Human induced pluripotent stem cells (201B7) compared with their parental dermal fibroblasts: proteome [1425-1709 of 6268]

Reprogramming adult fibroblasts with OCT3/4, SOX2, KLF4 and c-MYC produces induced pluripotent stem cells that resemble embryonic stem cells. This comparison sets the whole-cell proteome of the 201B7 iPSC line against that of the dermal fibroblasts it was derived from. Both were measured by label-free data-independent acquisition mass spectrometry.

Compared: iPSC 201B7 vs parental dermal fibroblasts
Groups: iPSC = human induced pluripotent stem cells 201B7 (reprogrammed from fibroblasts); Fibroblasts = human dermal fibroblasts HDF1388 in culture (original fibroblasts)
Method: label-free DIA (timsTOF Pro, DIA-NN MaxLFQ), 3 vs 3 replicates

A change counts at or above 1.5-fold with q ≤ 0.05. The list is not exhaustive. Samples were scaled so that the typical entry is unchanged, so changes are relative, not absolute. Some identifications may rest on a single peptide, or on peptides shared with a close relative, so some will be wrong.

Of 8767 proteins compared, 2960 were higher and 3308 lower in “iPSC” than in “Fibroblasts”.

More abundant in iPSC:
SUPT16H – FACT complex subunit SPT16 [Q9Y5B9] [4.6×, 3/3 agree]
ANKZF1 – tRNA endonuclease ANKZF1 [Q9H8Y5] [4.6×, 3/3 agree]
MSL2 – E3 ubiquitin-protein ligase MSL2 [Q9HCI7] [4.6×, 3/3 agree]
SUZ12 – Polycomb protein SUZ12 [Q15022] [4.6×, 3/3 agree]
NCAPH – Condensin complex subunit 2 [Q15003] [4.6×, 3/3 agree]
ZNF830 – Zinc finger protein 830 [Q96NB3] [4.6×, 3/3 agree]
MEX3C – RNA-binding E3 ubiquitin-protein ligase MEX3C [Q5U5Q3] [4.6×, 3/3 agree]
SEPHS1 – Selenide, water dikinase 1 [P49903] [4.6×, 3/3 agree]
UHRF1 – E3 ubiquitin-protein ligase UHRF1 [Q96T88] [4.6×, 3/3 agree]
GTF3C5 – General transcription factor 3C polypeptide 5 [Q9Y5Q8] [4.6×, 3/3 agree]
SLX9 – Ribosome biogenesis protein SLX9 homolog [Q9NSI2] [4.6×, 3/3 agree]
PAXIP1 – PAX-interacting protein 1 [Q6ZW49] [4.6×, 3/3 agree]
RERE – Arginine-glutamic acid dipeptide repeats protein [Q9P2R6] [4.6×, 3/3 agree]
ITPK1 – Inositol-tetrakisphosphate 1-kinase [Q13572] [4.6×, 3/3 agree]
CBX5 – Chromobox protein homolog 5 [P45973] [4.6×, 3/3 agree]
SAP130 – Histone deacetylase complex subunit SAP130 [Q9H0E3] [4.5×, 3/3 agree]
UCHL1 – Ubiquitin carboxyl-terminal hydrolase isozyme L1 [P09936] [4.5×, 3/3 agree]
HMCES – Abasic site processing protein HMCES [Q96FZ2] [4.5×, 3/3 agree]
FKBP15 – FK506-binding protein 15 [Q5T1M5] [4.5×, 3/3 agree]
GCAT – 2-amino-3-ketobutyrate coenzyme A ligase, mitochondrial [O75600] [4.5×, 3/3 agree]
PIPOX – Peroxisomal sarcosine oxidase [Q9P0Z9] [4.5×, 3/3 agree]
FASTKD2 – FAST kinase domain-containing protein 2, mitochondrial [Q9NYY8] [4.5×, 3/3 agree]
SPC24 – Kinetochore protein Spc24 [Q8NBT2] [4.5×, 3/3 agree]
SQLE – Squalene monooxygenase [Q14534] [4.5×, 3/3 agree]
ATRIP – ATR-interacting protein [Q8WXE1] [4.5×, 3/3 agree]
APOO – MICOS complex subunit MIC26 [Q9BUR5] [4.5×, 3/3 agree]
POLE4 – DNA polymerase epsilon subunit 4 [Q9NR33] [4.5×, 3/3 agree]
PCGF6 – Polycomb group RING finger protein 6 [Q9BYE7] [4.5×, 3/3 agree]
PKMYT1 – Membrane-associated tyrosine- and threonine-specific cdc2-inhibitory kinase [Q99640] [4.5×, 3/3 agree]
DNAAF2 – Protein kintoun [Q9NVR5] [4.4×, 3/3 agree]
NCAPD3 – Condensin-2 complex subunit D3 [P42695] [4.4×, 3/3 agree]
HMGN4 – High mobility group nucleosome-binding domain-containing protein 4 [O00479] [4.4×, 3/3 agree]
PDCD2L – Programmed cell death protein 2-like [Q9BRP1] [4.4×, 3/3 agree]
TIA1 – Cytotoxic granule associated RNA binding protein TIA1 [P31483] [4.4×, 3/3 agree]
ATXN7L3B – Ataxin-7-like protein 3B [Q96GX2] [4.4×, 3/3 agree]
MTA1 – Metastasis-associated protein MTA1 [Q13330] [4.4×, 3/3 agree]
TCOF1 – Treacle protein [Q13428] [4.4×, 3/3 agree]
L2HGDH – L-2-hydroxyglutarate dehydrogenase, mitochondrial [Q9H9P8] [4.4×, 3/3 agree]
TTF2 – Transcription termination factor 2 [Q9UNY4] [4.4×, 3/3 agree]
RPL36 – Large ribosomal subunit protein eL36 [Q9Y3U8] [4.4×, 3/3 agree]
UBAP2 – Ubiquitin-associated protein 2 [Q5T6F2] [4.4×, 3/3 agree]
DPH6 – Diphthine--ammonia ligase [Q7L8W6] [4.3×, 3/3 agree]
XXYLT1 – Xyloside xylosyltransferase 1 [Q8NBI6] [4.3×, 3/3 agree]
RNF2 – E3 ubiquitin-protein ligase RING2 [Q99496] [4.3×, 3/3 agree]
ARIH2 – E3 ubiquitin-protein ligase ARIH2 [O95376] [4.3×, 3/3 agree]
NOL11 – Nucleolar protein 11 [Q9H8H0] [4.3×, 3/3 agree]
LGR4 – Leucine-rich repeat-containing G-protein coupled receptor 4 [Q9BXB1] [4.3×, 3/3 agree]
PPAN – Suppressor of SWI4 1 homolog [Q9NQ55] [4.3×, 3/3 agree]
RNASEH2B – Ribonuclease H2 subunit B [Q5TBB1] [4.3×, 3/3 agree]
TK1 – Thymidine kinase, cytosolic [P04183] [4.3×, 3/3 agree]
TPX2 – Targeting protein for Xklp2 [Q9ULW0] [4.3×, 3/3 agree]
EP300 – Histone acetyltransferase p300 [Q09472] [4.3×, 3/3 agree]
HMGA1 – High mobility group protein HMG-I/HMG-Y [P17096] [4.3×, 3/3 agree]
FAM3A – Protein FAM3A [P98173] [4.3×, 3/3 agree]
RNASEH2A – Ribonuclease H2 subunit A [O75792] [4.3×, 3/3 agree]
ALAS1 – 5-aminolevulinate synthase, non-specific, mitochondrial [P13196] [4.3×, 3/3 agree]
EED – Polycomb protein EED [O75530] [4.3×, 3/3 agree]
DNAJB5 – DnaJ homolog subfamily B member 5 [O75953] [4.3×, 3/3 agree]
GRWD1 – Glutamate-rich WD repeat-containing protein 1 [Q9BQ67] [4.3×, 3/3 agree]
POLB – DNA polymerase beta [P06746] [4.3×, 3/3 agree]
PFAS – Phosphoribosylformylglycinamidine synthase [O15067] [4.3×, 3/3 agree]
PMS1 – PMS1 protein homolog 1 [P54277] [4.3×, 3/3 agree]
POLR1E – DNA-directed RNA polymerase I subunit RPA49 [Q9GZS1] [4.3×, 3/3 agree]
HSD17B8 – (3R)-3-hydroxyacyl-CoA dehydrogenase [Q92506] [4.2×, 3/3 agree]
SCD – Stearoyl-CoA desaturase [O00767] [4.2×, 3/3 agree]
ULK1 – Serine/threonine-protein kinase ULK1 [O75385] [4.2×, 3/3 agree]
MARCKSL1 – MARCKS-related protein [P49006] [4.2×, 3/3 agree]
SETDB1 – Histone-lysine N-methyltransferase SETDB1 [Q15047] [4.2×, 3/3 agree]
SP2 – Transcription factor Sp2 [Q02086] [4.2×, 3/3 agree]
PUM3 – Pumilio homolog 3 [Q15397] [4.2×, 3/3 agree]
PSIP1 – PC4 and SFRS1-interacting protein [O75475] [4.2×, 3/3 agree]

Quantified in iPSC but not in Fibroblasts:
TICRR – Treslin [Q7Z2Z1] [3/3 replicates]
SPINDOC – Spindlin interactor and repressor of chromatin-binding protein [Q9BUA3] [3/3 replicates]
SLBP – Histone RNA hairpin-binding protein [Q14493] [3/3 replicates]
DSC2 – Desmocollin-2 [Q02487] [3/3 replicates]
ARHGAP19 – Rho GTPase-activating protein 19 [Q14CB8] [3/3 replicates]
TOGARAM2 – TOG array regulator of axonemal microtubules protein 2 [Q6ZUX3] [3/3 replicates]
TAF1B – TATA box-binding protein-associated factor RNA polymerase I subunit B [Q53T94] [3/3 replicates]
RIMKLB – Beta-citrylglutamate synthase B [Q9ULI2] [3/3 replicates]
CENPM – Centromere protein M [Q9NSP4] [3/3 replicates]
ZMYM1 – Zinc finger MYM-type protein 1 [Q5SVZ6] [3/3 replicates]
ZIC3 – Zinc finger protein ZIC 3 [O60481] [3/3 replicates]
PICK1 – PRKCA-binding protein [Q9NRD5] [3/3 replicates]
TGIF2 – Homeobox protein TGIF2 [Q9GZN2] [3/3 replicates]
METTL18 – Histidine protein methyltransferase 1 homolog [O95568] [3/3 replicates]
ZNF423 – Zinc finger protein 423 [Q2M1K9] [3/3 replicates]
KLHL3 – Kelch-like protein 3 [Q9UH77] [3/3 replicates]
FABP7 – Fatty acid-binding protein, brain [O15540] [3/3 replicates]
BRD1 – Bromodomain-containing protein 1 [O95696] [3/3 replicates]
HSD11B2 – 11-beta-hydroxysteroid dehydrogenase type 2 [P80365] [3/3 replicates]
ALMS1 – Centrosome-associated protein ALMS1 [Q8TCU4] [3/3 replicates]
NUFIP1 – FMR1-interacting protein NUFIP1 [Q9UHK0] [3/3 replicates]
DYSF – Dysferlin [O75923] [3/3 replicates]
MRS2 – Magnesium transporter MRS2 homolog, mitochondrial [Q9HD23] [3/3 replicates]
PLEKHG3 – Pleckstrin homology domain-containing family G member 3 [A1L390] [3/3 replicates]
FHIP1A – FHF complex subunit HOOK-interacting protein 1A [Q05DH4] [3/3 replicates]
LAMA1 – Laminin subunit alpha-1 [P25391] [3/3 replicates]
PLAAT3 – Phospholipase A and acyltransferase 3 [P53816] [3/3 replicates]
FANCE – Fanconi anemia group E protein [Q9HB96] [3/3 replicates]
CLHC1 – Clathrin heavy chain linker domain-containing protein 1 [Q8NHS4] [3/3 replicates]
CDPF1 – Cysteine-rich DPF motif domain-containing protein 1 [Q6NVV7] [3/3 replicates]
TYRO3 – Tyrosine-protein kinase receptor TYRO3 [Q06418] [3/3 replicates]
MUTYH – Adenine DNA glycosylase [Q9UIF7] [3/3 replicates]
PRKAA2 – 5'-AMP-activated protein kinase catalytic subunit alpha-2 [P54646] [3/3 replicates]
NLRC4 – NLR family CARD domain-containing protein 4 [Q9NPP4] [3/3 replicates]
ATAT1 – Alpha-tubulin N-acetyltransferase 1 [Q5SQI0] [3/3 replicates]
ZNRF2 – E3 ubiquitin-protein ligase ZNRF2 [Q8NHG8] [3/3 replicates]
ACAP1 – Arf-GAP with coiled-coil, ANK repeat and PH domain-containing protein 1 [Q15027] [3/3 replicates]
CADM1 – Cell adhesion molecule 1 [Q9BY67] [3/3 replicates]
LRRC58 – Leucine-rich repeat-containing protein 58 [Q96CX6] [3/3 replicates]
ITGAD – Integrin alpha-D [Q13349] [3/3 replicates]
RFX3 – Transcription factor RFX3 [P48380] [3/3 replicates]
DBNDD1 – Dysbindin domain-containing protein 1 [Q9H9R9] [3/3 replicates]
PLBD1 – Phospholipase B-like 1 [Q6P4A8] [3/3 replicates]
SLC1A2 – Excitatory amino acid transporter 2 [P43004] [3/3 replicates]
ZSCAN12 – Zinc finger and SCAN domain-containing protein 12 [O43309] [3/3 replicates]
LDB2 – LIM domain-binding protein 2 [O43679] [3/3 replicates]
FOXO1 – Forkhead box protein O1 [Q12778] [3/3 replicates]
EVPL – Envoplakin [Q92817] [3/3 replicates]
ADCY6 – Adenylate cyclase type 6 [O43306] [3/3 replicates]
PPP1R35 – Protein phosphatase 1 regulatory subunit 35 [Q8TAP8] [3/3 replicates]
PMAIP1 – Phorbol-12-myristate-13-acetate-induced protein 1 [Q13794] [3/3 replicates]
CMTM7 – CKLF-like MARVEL transmembrane domain-containing protein 7 [Q96FZ5] [3/3 replicates]
ATCAY – Caytaxin [Q86WG3] [3/3 replicates]
VANGL2 – Vang-like protein 2 [Q9ULK5] [3/3 replicates]
UBN2 – Ubinuclein-2 [Q6ZU65] [3/3 replicates]
LRRC39 – Leucine-rich repeat-containing protein 39 [Q96DD0] [3/3 replicates]
SLC27A2 – Long-chain fatty acid transport protein 2 [O14975] [3/3 replicates]
PDLIM3 – PDZ and LIM domain protein 3 [Q53GG5] [3/3 replicates]
MAPK6 – Mitogen-activated protein kinase 6 [Q16659] [3/3 replicates]
STARD4 – StAR-related lipid transfer protein 4 [Q96DR4] [3/3 replicates]
MBD1 – Methyl-CpG-binding domain protein 1 [Q9UIS9] [3/3 replicates]
NXT2 – NTF2-related export protein 2 [Q9NPJ8] [3/3 replicates]
ID1 – DNA-binding protein inhibitor ID-1 [P41134] [3/3 replicates]
PKP3 – Plakophilin-3 [Q9Y446] [3/3 replicates]
CDC6 – Cell division control protein 6 homolog [Q99741] [3/3 replicates]
EAPP – E2F-associated phosphoprotein [Q56P03] [3/3 replicates]
TTC9 – Tetratricopeptide repeat protein 9A [Q92623] [3/3 replicates]
FMNL2 – Formin-like protein 2 [Q96PY5] [3/3 replicates]
FAM241B – Protein FAM241B [Q96D05] [3/3 replicates]
STAP2 – Signal-transducing adaptor protein 2 [Q9UGK3] [3/3 replicates]
CFAP97 – Cilia- and flagella-associated protein 97 [Q9P2B7] [3/3 replicates]
RAB39B – Ras-related protein Rab-39B [Q96DA2] [3/3 replicates]

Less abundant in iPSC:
LMCD1 – LIM and cysteine-rich domains protein 1 [Q9NZU5] [7.5×, 3/3 agree]
ALAD – Delta-aminolevulinic acid dehydratase [P13716] [7.5×, 3/3 agree]
SCARB2 – Lysosome membrane protein 2 [Q14108] [7.5×, 3/3 agree]
MCOLN1 – Mucolipin-1 [Q9GZU1] [7.5×, 3/3 agree]
BAG2 – BAG family molecular chaperone regulator 2 [O95816] [7.5×, 3/3 agree]
PRKRA – Interferon-inducible double-stranded RNA-dependent protein kinase activator A [O75569] [7.4×, 3/3 agree]
THY1 – Thy-1 membrane glycoprotein [P04216] [7.4×, 3/3 agree]
COL4A1 – Collagen alpha-1(IV) chain [P02462] [7.4×, 3/3 agree]
PTGFRN – Prostaglandin F2 receptor negative regulator [Q9P2B2] [7.3×, 3/3 agree]
VPS28 – Vacuolar protein sorting-associated protein 28 homolog [Q9UK41] [7.3×, 3/3 agree]
LMBRD2 – G-protein coupled receptor-associated protein LMBRD2 [Q68DH5] [7.3×, 3/3 agree]
RND3 – Rho-related GTP-binding protein RhoE [P61587] [7.3×, 3/3 agree]
METAP2 – Methionine aminopeptidase 2 [P50579] [7.3×, 3/3 agree]
FAM210B – Protein FAM210B, mitochondrial [Q96KR6] [7.2×, 3/3 agree]
PPP1R14B – Protein phosphatase 1 regulatory subunit 14B [Q96C90] [7.2×, 3/3 agree]
FYCO1 – FYVE and coiled-coil domain-containing protein 1 [Q9BQS8] [7.2×, 3/3 agree]
ACYP2 – Acylphosphatase-2 [P14621] [7.2×, 3/3 agree]
ATG5 – Autophagy protein 5 [Q9H1Y0] [7.2×, 3/3 agree]
TBC1D8B – TBC1 domain family member 8B [Q0IIM8] [7.2×, 3/3 agree]
ARHGAP10 – Rho GTPase-activating protein 10 [A1A4S6] [7.2×, 3/3 agree]
ETFDH – Electron transfer flavoprotein-ubiquinone oxidoreductase, mitochondrial [Q16134] [7.2×, 3/3 agree]
ARSB – Arylsulfatase B [P15848] [7.2×, 3/3 agree]
SNTB2 – Beta-2-syntrophin [Q13425] [7.2×, 3/3 agree]
GLTP – Glycolipid transfer protein [Q9NZD2] [7.2×, 3/3 agree]
CYB5R1 – NADH-cytochrome b5 reductase 1 [Q9UHQ9] [7.2×, 3/3 agree]
RRAS2 – Ras-related protein R-Ras2 [P62070] [7.2×, 3/3 agree]
TRAM2 – Translocating chain-associated membrane protein 2 [Q15035] [7.2×, 2/2 agree]
RAB3B – Ras-related protein Rab-3B [P20337] [7.1×, 3/3 agree]
SUMF1 – Formylglycine-generating enzyme [Q8NBK3] [7.1×, 3/3 agree]
HERC3 – Probable E3 ubiquitin-protein ligase HERC3 [Q15034] [7.1×, 2/2 agree]
GNS – N-acetylglucosamine-6-sulfatase [P15586] [7.1×, 3/3 agree]
FBN2 – Fibrillin-2 [P35556] [7×, 3/3 agree]
EFCAB14 – EF-hand calcium-binding domain-containing protein 14 [O75071] [7×, 3/3 agree]
INTS14 – Integrator complex subunit 14 [Q96SY0] [7×, 3/3 agree]
STIM1 – Stromal interaction molecule 1 [Q13586] [6.9×, 3/3 agree]
CSRP1 – Cysteine and glycine-rich protein 1 [P21291] [6.9×, 3/3 agree]
TTYH3 – Protein tweety homolog 3 [Q9C0H2] [6.9×, 3/3 agree]
AK1 – Adenylate kinase isoenzyme 1 [P00568] [6.9×, 3/3 agree]
PSMD2 – 26S proteasome non-ATPase regulatory subunit 2 [Q13200] [6.9×, 3/3 agree]
SMURF2 – E3 ubiquitin-protein ligase SMURF2 [Q9HAU4] [6.9×, 3/3 agree]
ATL3 – Atlastin-3 [Q6DD88] [6.9×, 3/3 agree]
ERLEC1 – Endoplasmic reticulum lectin 1 [Q96DZ1] [6.9×, 3/3 agree]
MT1B – Metallothionein-1B [P07438] [6.8×, 3/3 agree]
HRAS – GTPase HRas [P01112] [6.8×, 3/3 agree]
BCAP29 – B-cell receptor-associated protein 29 [Q9UHQ4] [6.8×, 3/3 agree]
LAMP2 – Lysosome-associated membrane glycoprotein 2 [P13473] [6.8×, 3/3 agree]
SRR – Serine racemase [Q9GZT4] [6.8×, 3/3 agree]
RAB3IL1 – Guanine nucleotide exchange factor for Rab-3A [Q8TBN0] [6.8×, 3/3 agree]
RALB – Ras-related protein Ral-B [P11234] [6.8×, 3/3 agree]
IPMK – Inositol polyphosphate multikinase [Q8NFU5] [6.8×, 3/3 agree]
CNN3 – Calponin-3 [Q15417] [6.8×, 3/3 agree]
ABCC10 – ATP-binding cassette sub-family C member 10 [Q5T3U5] [6.8×, 3/3 agree]
ERBIN – Erbin [Q96RT1] [6.7×, 3/3 agree]
SLC1A3 – Excitatory amino acid transporter 1 [P43003] [6.7×, 3/3 agree]
PHPT1 – 14 kDa phosphohistidine phosphatase [Q9NRX4] [6.7×, 3/3 agree]
BCR – Breakpoint cluster region protein [P11274] [6.7×, 3/3 agree]
SMARCA2 – SWI/SNF-related matrix-associated actin-dependent regulator of chromatin subfamily A member 2 [P51531] [6.7×, 3/3 agree]
PRKAR1A – cAMP-dependent protein kinase type I-alpha regulatory subunit [P10644] [6.7×, 3/3 agree]
SRGAP1 – SLIT-ROBO Rho GTPase-activating protein 1 [Q7Z6B7] [6.7×, 3/3 agree]
RAB23 – Ras-related protein Rab-23 [Q9ULC3] [6.6×, 3/3 agree]
OXSM – 3-oxoacyl-[acyl-carrier-protein] synthase, mitochondrial [Q9NWU1] [6.6×, 3/3 agree]
TMCO3 – Transmembrane and coiled-coil domain-containing protein 3 [Q6UWJ1] [6.6×, 3/3 agree]
SYDE1 – Rho GTPase-activating protein SYDE1 [Q6ZW31] [6.6×, 3/3 agree]
HDGF – Hepatoma-derived growth factor [P51858] [6.5×, 3/3 agree]
UEVLD – Ubiquitin-conjugating enzyme E2 variant 3 [Q8IX04] [6.5×, 3/3 agree]
GLRX – Glutaredoxin-1 [P35754] [6.5×, 3/3 agree]
EPB41L1 – Band 4.1-like protein 1 [Q9H4G0] [6.5×, 3/3 agree]
BAG3 – BAG family molecular chaperone regulator 3 [O95817] [6.5×, 3/3 agree]
FNDC3B – Fibronectin type III domain-containing protein 3B [Q53EP0] [6.5×, 3/3 agree]
OSBPL3 – Oxysterol-binding protein-related protein 3 [Q9H4L5] [6.5×, 3/3 agree]
MAGI3 – Membrane-associated guanylate kinase, WW and PDZ domain-containing protein 3 [Q5TCQ9] [6.5×, 3/3 agree]

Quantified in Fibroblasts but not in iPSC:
ATG16L2 – Protein Atg16l2 [Q8NAA4] [3/3 replicates]
LRRC36 – Leucine-rich repeat-containing protein 36 [Q1X8D7] [3/3 replicates]
AGR3 – Anterior gradient protein 3 [Q8TD06] [3/3 replicates]
SPINK5 – Serine protease inhibitor Kazal-type 5 [Q9NQ38] [3/3 replicates]
HHEX – Hematopoietically-expressed homeobox protein HHEX [Q03014] [3/3 replicates]
PRELP – Prolargin [P51888] [3/3 replicates]
ZBTB20 – Zinc finger and BTB domain-containing protein 20 [Q9HC78] [3/3 replicates]
CCDC9B – Coiled-coil domain-containing protein 9B [Q6ZUT6] [3/3 replicates]
PRR14 – Proline-rich protein 14 [Q9BWN1] [3/3 replicates]
PLEKHM1 – Pleckstrin homology domain-containing family M member 1 [Q9Y4G2] [3/3 replicates]
PRRX2 – Paired mesoderm homeobox protein 2 [Q99811] [3/3 replicates]
PIK3IP1 – Phosphoinositide-3-kinase-interacting protein 1 [Q96FE7] [3/3 replicates]
DEFB112 – Beta-defensin 112 [Q30KQ8] [3/3 replicates]
ACSS1 – Acetyl-coenzyme A synthetase 2-like, mitochondrial [Q9NUB1] [3/3 replicates]
GALNT15 – Polypeptide N-acetylgalactosaminyltransferase 15 [Q8N3T1] [3/3 replicates]
CTSF – Cathepsin F [Q9UBX1] [3/3 replicates]
SCUBE3 – Signal peptide, CUB and EGF-like domain-containing protein 3 [Q8IX30] [3/3 replicates]
APOD – Apolipoprotein D [P05090] [3/3 replicates]
GPR161 – G-protein coupled receptor 161 [Q8N6U8] [3/3 replicates]
MYT1L – Myelin transcription factor 1-like protein [Q9UL68] [3/3 replicates]
GFRA1 – GDNF family receptor alpha-1 [P56159] [3/3 replicates]
PLXNC1 – Plexin-C1 [O60486] [3/3 replicates]
LHFPL6 – LHFPL tetraspan subfamily member 6 protein [Q9Y693] [3/3 replicates]
RNASEL – 2-5A-dependent ribonuclease [Q05823] [3/3 replicates]
TGFBR2 – TGF-beta receptor type-2 [P37173] [3/3 replicates]
FAM98C – Protein FAM98C [Q17RN3] [3/3 replicates]
ABCC9 – ATP-binding cassette sub-family C member 9 [O60706] [3/3 replicates]
SRRM3 – Serine/arginine repetitive matrix protein 3 [A6NNA2] [3/3 replicates]
NFIB – Nuclear factor 1 B-type [O00712] [3/3 replicates]
LIMS2 – LIM and senescent cell antigen-like-containing domain protein 2 [Q7Z4I7] [3/3 replicates]
FAT4 – Protocadherin Fat 4 [Q6V0I7] [3/3 replicates]
SEPTIN4 – Septin-4 [O43236] [3/3 replicates]
NLRC3 – NLR family CARD domain-containing protein 3 [Q7RTR2] [3/3 replicates]
RIN2 – Ras and Rab interactor 2 [Q8WYP3] [3/3 replicates]
NOL3 – Nucleolar protein 3 [O60936] [3/3 replicates]
ATP8B1 – Phospholipid-transporting ATPase IC [O43520] [3/3 replicates]
OSR2 – Protein odd-skipped-related 2 [Q8N2R0] [3/3 replicates]
SPEF2 – Sperm flagellar protein 2 [Q9C093] [3/3 replicates]
MMP17 – Matrix metalloproteinase-17 [Q9ULZ9] [3/3 replicates]
ENPP3 – Ectonucleotide pyrophosphatase/phosphodiesterase family member 3 [O14638] [3/3 replicates]
CFAP144 – Cilia- and flagella-associated protein 144 [A6NL82] [3/3 replicates]
HYI – Putative hydroxypyruvate isomerase [Q5T013] [3/3 replicates]
FSD1L – FSD1-like protein [Q9BXM9] [3/3 replicates]
TAPBPL – Tapasin-related protein [Q9BX59] [3/3 replicates]
ACSL5 – Long-chain-fatty-acid--CoA ligase 5 [Q9ULC5] [3/3 replicates]
EGLN2 – Prolyl hydroxylase EGLN2 [Q96KS0] [3/3 replicates]
MFAP4 – Microfibril-associated glycoprotein 4 [P55083] [3/3 replicates]
SLC25A43 – Solute carrier family 25 member 43 [Q8WUT9] [3/3 replicates]
RGN – Regucalcin [Q15493] [3/3 replicates]
CDH13 – Cadherin-13 [P55290] [3/3 replicates]
ACTN3 – Alpha-actinin-3 [Q08043] [3/3 replicates]
SPRYD3 – SPRY domain-containing protein 3 [Q8NCJ5] [3/3 replicates]
EPHA6 – Ephrin type-A receptor 6 [Q9UF33] [3/3 replicates]
GRK5 – G protein-coupled receptor kinase 5 [P34947] [3/3 replicates]
AMBN – Ameloblastin [Q9NP70] [3/3 replicates]
HK3 – Hexokinase-3 [P52790] [3/3 replicates]
PARD3B – Partitioning defective 3 homolog B [Q8TEW8] [3/3 replicates]
PCDHGB7 – Protocadherin gamma-B7 [Q9Y5F8] [3/3 replicates]
CUEDC1 – CUE domain-containing protein 1 [Q9NWM3] [3/3 replicates]
LUZP2 – Leucine zipper protein 2 [Q86TE4] [3/3 replicates]
ETS1 – Protein C-ets-1 [P14921] [3/3 replicates]
HCFC2 – Host cell factor 2 [Q9Y5Z7] [3/3 replicates]
DAPL1 – Death-associated protein-like 1 [A0PJW8] [3/3 replicates]
WWTR1 – WW domain-containing transcription regulator protein 1 [Q9GZV5] [3/3 replicates]
MAB21L1 – Putative nucleotidyltransferase MAB21L1 [Q13394] [3/3 replicates]
IQSEC3 – IQ motif and SEC7 domain-containing protein 3 [Q9UPP2] [3/3 replicates]
FAM177B – Protein FAM177B [A6PVY3] [3/3 replicates]
COL13A1 – Collagen alpha-1(XIII) chain [Q5TAT6] [3/3 replicates]
DNAH7 – Dynein axonemal heavy chain 7 [Q8WXX0] [3/3 replicates]
TANC2 – Protein TANC2 [Q9HCD6] [3/3 replicates]
PRG3 – Proteoglycan 3 [Q9Y2Y8] [3/3 replicates]